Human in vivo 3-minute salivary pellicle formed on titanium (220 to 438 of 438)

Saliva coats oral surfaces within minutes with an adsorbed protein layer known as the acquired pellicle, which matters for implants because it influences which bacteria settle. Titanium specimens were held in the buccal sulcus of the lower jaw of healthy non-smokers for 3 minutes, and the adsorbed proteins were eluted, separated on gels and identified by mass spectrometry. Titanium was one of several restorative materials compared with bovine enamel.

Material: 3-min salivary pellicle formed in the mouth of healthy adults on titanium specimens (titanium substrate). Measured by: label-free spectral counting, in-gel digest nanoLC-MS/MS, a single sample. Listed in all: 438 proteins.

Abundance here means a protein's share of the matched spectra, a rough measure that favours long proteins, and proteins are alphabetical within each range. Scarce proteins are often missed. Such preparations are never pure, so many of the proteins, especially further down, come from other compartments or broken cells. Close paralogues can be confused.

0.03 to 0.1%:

| gene | protein |
| --- | --- |
| ACTR2 | Actin-related protein 2 |
| AHSG | Alpha-2-HS-glycoprotein |
| ALDOC | Fructose-bisphosphate aldolase C |
| ANP32A | Acidic leucine-rich nuclear phosphoprotein 32 family member A |
| ANP32E | Acidic leucine-rich nuclear phosphoprotein 32 family member E |
| APCS | Serum amyloid P-component |
| APOA4 | Apolipoprotein A-IV |
| APOB | Apolipoprotein B-100 |
| APOC3 | Apolipoprotein C-III |
| APOD | Apolipoprotein D |
| APOM | Apolipoprotein M |
| ARPC3 | Actin-related protein 2/3 complex subunit 3 |
| ARPC4 | Actin-related protein 2/3 complex subunit 4 |
| ASAH1 | Acid ceramidase |
| ATP6V1A | V-type proton ATPase catalytic subunit A |
| ATP6V1B2 | V-type proton ATPase subunit B, brain isoform |
| B2M | Beta-2-microglobulin |
| BLMH | Bleomycin hydrolase |
| BPI | Bactericidal permeability-increasing protein |
| BPIFA1 | BPI fold-containing family A member 1 |
| C8A | Complement component C8 alpha chain |
| C8G | Complement component C8 gamma chain |
| C9 | Complement component C9 |
| CALM1/CALM2/CALM3 | Calmodulin-1 |
| CAPZB | F-actin-capping protein subunit beta |
| CAST | Calpastatin |
| CD59 | CD59 glycoprotein |
| CDA | Cytidine deaminase |
| CDC42 | Cell division control protein 42 homolog |
| CDH1 | Cadherin-1 |
| CDSN | Corneodesmosin |
| CHMP4B | Charged multivesicular body protein 4b |
| CLCA4 | Calcium-activated chloride channel regulator 4 |
| CMPK1 | UMP-CMP kinase |
| CNN2 | Calponin-2 |
| CPNE3 | Copine-3 |
| CST4 | Cystatin-S |
| CSTA | Cystatin-A |
| CXCL5 | C-X-C motif chemokine 5 |
| DAZAP1 | DAZ-associated protein 1 |
| DBNL | Drebrin-like protein |
| DCD | Dermcidin |
| DCXR | L-xylulose reductase |
| DNAJB9 | DnaJ homolog subfamily B member 9 |
| DSC3 | Desmocollin-3 |
| ECHS1 | Enoyl-CoA hydratase, mitochondrial |
| EFHD2 | EF-hand domain-containing protein D2 |
| EHD1/EHD3 | EH domain-containing protein 1 |
| EIF4A1/EIF4A2 | Eukaryotic initiation factor 4A-I |
| ERP29 | Endoplasmic reticulum resident protein 29 |
| ETF1 | Eukaryotic peptide chain release factor subunit 1 |
| F2 | Prothrombin |
| FAM25A/FAM25C/FAM25G | Protein FAM25A |
| FKBP1A | Peptidyl-prolyl cis-trans isomerase FKBP1A |
| FLG | Filaggrin |
| FMOD | Fibromodulin |
| FN1 | Fibronectin |
| FUBP1 | Far upstream element-binding protein 1 |
| GBE1 | 1,4-alpha-glucan-branching enzyme |
| GBP6 | Guanylate-binding protein 6 |
| GC | Vitamin D-binding protein |
| GDI2 | Rab GDP dissociation inhibitor beta |
| GLRX | Glutaredoxin-1 |
| GMFG | Glia maturation factor gamma |
| GNAI2 | Guanine nucleotide-binding protein G(i) subunit alpha-2 |
| GSDMA | Gasdermin-A |
| H2BC4/H2BC5/H2BC9/… | Histone H2B type 1-C/E/F/G/I |
| H3-4/H3C1/H3C15/… | Histone H3.1t |
| H4C1 | Histone H4 |
| HARS | Histidine--tRNA ligase, cytoplasmic |
| HBA1 | Hemoglobin subunit alpha |
| HMGB1P1/HMGB1 | High mobility group protein B1-like 1 |
| HNRNPD | Heterogeneous nuclear ribonucleoprotein D0 |
| HNRNPK | Heterogeneous nuclear ribonucleoprotein K |
| HPX | Hemopexin |
| HSP90AB1 | Heat shock protein HSP 90-beta |
| HSPA5 | Endoplasmic reticulum chaperone BiP |
| HSPA8 | Heat shock cognate 71 kDa protein |
| IDH1 | Isocitrate dehydrogenase [NADP] cytoplasmic |
| IGHV3-23/IGHV3-30/IGHV3-35 | Immunoglobulin heavy variable 3-23 |
| IGHV3-9/IGHV3-43D | Immunoglobulin heavy variable 3-9 |
| IGKV3-20 | Immunoglobulin kappa variable 3-20 |
| IL1RN | Interleukin-1 receptor antagonist protein |
| ITGBL1 | Integrin beta-like protein 1 |
| ITIH1 | Inter-alpha-trypsin inhibitor heavy chain H1 |
| IVL | Involucrin |
| JCHAIN | Immunoglobulin J chain |
| KHSRP | Far upstream element-binding protein 2 |
| KLK1 | Kallikrein-1 |
| KLK11 | Kallikrein-11 |
| KLK12 | Kallikrein-12 |
| KLK13 | Kallikrein-13 |
| KPNB1 | Importin subunit beta-1 |
| KPRP | Keratinocyte proline-rich protein |
| KRT19 | Keratin, type I cytoskeletal 19 |
| KRT82 | Keratin, type II cuticular Hb2 |
| KRT84 | Keratin, type II cuticular Hb4 |
| KRT85 | Keratin, type II cuticular Hb5 |
| KRT86 | Keratin, type II cuticular Hb6 |
| LGALS7 | Galectin-7 |
| LY6D | Lymphocyte antigen 6D |
| MAPK1 | Mitogen-activated protein kinase 1 |
| MMP8 | Neutrophil collagenase |
| MTPN | Myotrophin |
| NCF4 | Neutrophil cytosol factor 4 |
| NPEPPS | Puromycin-sensitive aminopeptidase |
| ORM1 | Alpha-1-acid glycoprotein 1 |
| P0DOX2 | Immunoglobulin alpha-2 heavy chain |
| P0DOX7 | Immunoglobulin kappa light chain |
| PABPC1 | Polyadenylate-binding protein 1 |
| PADI2 | Protein-arginine deiminase type-2 |
| PARK7 | Parkinson disease protein 7 |
| PDIA6 | Protein disulfide-isomerase A6 |
| PGLYRP1 | Peptidoglycan recognition protein 1 |
| PLBD1 | Phospholipase B-like 1 |
| PLS3 | Plastin-3 |
| PLTP | Phospholipid transfer protein |
| PPP1CA | Serine/threonine-protein phosphatase PP1-alpha catalytic subunit |
| PPP2CA/PPP2CB | Serine/threonine-protein phosphatase 2A catalytic subunit alpha isoform |
| PPP2R1A | Serine/threonine-protein phosphatase 2A 65 kDa regulatory subunit A alpha isoform |
| PRDX2 | Peroxiredoxin-2 |
| PTPN6 | Tyrosine-protein phosphatase non-receptor type 6 |
| PYCARD | Apoptosis-associated speck-like protein containing a CARD |
| RAB7A | Ras-related protein Rab-7a |
| RAD23B | UV excision repair protein RAD23 homolog B |
| RALA | Ras-related protein Ral-A |
| RHOG | Rho-related GTP-binding protein RhoG |
| RNH1 | Ribonuclease inhibitor |
| RPL22 | Large ribosomal subunit protein eL22 |
| RPS10 | Small ribosomal subunit protein eS10 |
| RPS27A | Ubiquitin-ribosomal protein eS31 fusion protein |
| S100A14 | Protein S100-A14 |
| S100A6 | Protein S100-A6 |
| S100A7 | Protein S100-A7 |
| S100P | Protein S100-P |
| SAA1 | Serum amyloid A-1 protein |
| SAA4 | Serum amyloid A-4 protein |
| SCGB3A1 | Secretoglobin family 3A member 1 |
| SCP2 | Non-specific lipid-transfer protein |
| SERPINA3 | Alpha-1-antichymotrypsin |
| SERPINB13 | Serpin B13 |
| SERPINB4 | Serpin B4 |
| SERPIND1 | Heparin cofactor 2 |
| SFRP1 | Secreted frizzled-related protein 1 |
| SORD | Sorbitol dehydrogenase |
| SRSF3 | Serine/arginine-rich splicing factor 3 |
| STIP1 | Stress-induced-phosphoprotein 1 |
| STK4 | Serine/threonine-protein kinase 4 |
| SYNCRIP | Heterogeneous nuclear ribonucleoprotein Q |
| TF | Serotransferrin |
| TINAGL1 | Tubulointerstitial nephritis antigen-like |
| TMPRSS11E | Transmembrane protease serine 11E |
| TPD52L2 | Tumor protein D54 |
| TPI1 | Triosephosphate isomerase |
| TPM4 | Tropomyosin alpha-4 chain |
| TUBA4A | Tubulin alpha-4A chain |
| UBA1 | Ubiquitin-like modifier-activating enzyme 1 |
| UBQLN1 | Ubiquilin-1 |
| VASP | Vasodilator-stimulated phosphoprotein |
| VCL | Vinculin |
| VSNL1 | Visinin-like protein 1 |
| XP32 | Skin-specific protein 32 |
| YWHAG | 14-3-3 protein gamma |
| YWHAQ | 14-3-3 protein theta |

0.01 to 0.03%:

| gene | name |
| --- | --- |
| ACP1 | Low molecular weight phosphotyrosine protein phosphatase |
| AGL | Glycogen debranching enzyme |
| AKR7A2 | Aflatoxin B1 aldehyde reductase member 2 |
| ALDH3A1 | Aldehyde dehydrogenase, dimeric NADP-preferring |
| ALDH9A1 | 4-trimethylaminobutyraldehyde dehydrogenase |
| ALOX12B | Arachidonate 12-lipoxygenase, 12R-type |
| ARF5 | ADP-ribosylation factor 5 |
| ARPC5L | Actin-related protein 2/3 complex subunit 5-like protein |
| C8B | Complement component C8 beta chain |
| CARD16 | Caspase recruitment domain-containing protein 16 |
| CBR3 | Carbonyl reductase [NADPH] 3 |
| CEP290 | Centrosomal protein of 290 kDa |
| CHI3L1 | Chitinase-3-like protein 1 |
| DAG1 | Dystroglycan 1 |
| DMD | Dystrophin |
| DNAJC3 | DnaJ homolog subfamily C member 3 |
| EIF5A/EIF5A2/EIF5AL1 | Eukaryotic translation initiation factor 5A-1 |
| ENDOU | Uridylate-specific endoribonuclease |
| ESD | S-formylglutathione hydrolase |
| FAM49B | Protein FAM49B |
| FUCA1 | Tissue alpha-L-fucosidase |
| GGCT | Gamma-glutamylcyclotransferase |
| GM2A | Ganglioside GM2 activator |
| H2AC18/H2AC20 | Histone H2A type 2-A |
| HP | Haptoglobin |
| IGHV4-34/IGHV4-39/IGHV4-59/… | Immunoglobulin heavy variable 4-34 |
| IGKV2-24 | Immunoglobulin kappa variable 2-24 |
| IL36A | Interleukin-36 alpha |
| KRT15 | Keratin, type I cytoskeletal 15 |
| LCN1 | Lipocalin-1 |
| LMNA | Prelamin-A/C |
| LYPLA1 | Acyl-protein thioesterase 1 |
| MNDA | Myeloid cell nuclear differentiation antigen |
| PDIA4 | Protein disulfide-isomerase A4 |
| PICALM | Phosphatidylinositol-binding clathrin assembly protein |
| PLEC | Plectin |
| PPP1CB | Serine/threonine-protein phosphatase PP1-beta catalytic subunit |
| PRDX4 | Peroxiredoxin-4 |
| PSME1 | Proteasome activator complex subunit 1 |
| RPS12 | Small ribosomal subunit protein eS12 |
| RPS18 | Small ribosomal subunit protein uS13 |
| RPS21 | Small ribosomal subunit protein eS21 |
| RPS25 | Small ribosomal subunit protein eS25 |
| S100A2 | Protein S100-A2 |
| SERPINB10 | Serpin B10 |
| SERPING1 | Plasma protease C1 inhibitor |
| SIL1 | Nucleotide exchange factor SIL1 |
| SPRR1A | Cornifin-A |
| SRI | Sorcin |
| SULT1A1/SULT1A2 | Sulfotransferase 1A1 |
| TCN1 | Transcobalamin-1 |
| TIMP1 | Metalloproteinase inhibitor 1 |
| TPM2 | Tropomyosin beta chain |
| UBE2N/UBE2NL | Ubiquitin-conjugating enzyme E2 N |
| ZYX | Zyxin |